# CBX5 – Chromobox 5 in Sus scrofa

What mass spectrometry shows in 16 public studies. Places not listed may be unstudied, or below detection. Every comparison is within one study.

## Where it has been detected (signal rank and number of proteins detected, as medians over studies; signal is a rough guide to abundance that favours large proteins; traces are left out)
  granulosa cells  no. 450 of 3100 (1 study)
  pancreatic ductal organoids  no. 800 of 8300 (1 study)
  breast  no. 570 of 2200 (1 study)
  airway leukocytes  no. 800 of 2400 (1 study)
  endometrium  no. 1700 of 5100 (1 study)
  peripheral blood mononuclear cells  no. 1200 of 2800 (1 study)
  lung upper lobe  no. 1400 of 2900 (1 study)
  lung lower lobe  no. 1600 of 3200 (1 study)
  cecum  no. 1600 of 3500 (1 study)
  liver  no. 2200 of 5600 (1 study)
  lung  no. 2000 of 4600 (1 study)
  pancreas  no. 2300 of 6500 (2 studies, 1300 to 3400)
  jejunum  no. 1800 of 3500 (1 study)
  ileum  no. 1800 of 3300 (1 study)
  lung  no. 2300 of 4200 (2 studies, 1100 to 3500)
  anterior pituitary cells  no. 2900 of 6400 (1 study)
  longissimus dorsi muscle  no. 2700 of 5100 (1 study)
  pituitary gland  no. 4400 of 6400 (1 study)

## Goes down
  6 months vs 0 months old, large-body Lijiang pigs [longissimus dorsi muscle of large-body Lijiang pigs]: 2.1x (n=3)
  6 months vs 0 months old, small-body Lijiang pigs [longissimus dorsi muscle of small-body Lijiang pigs]: 1.5x (n=3)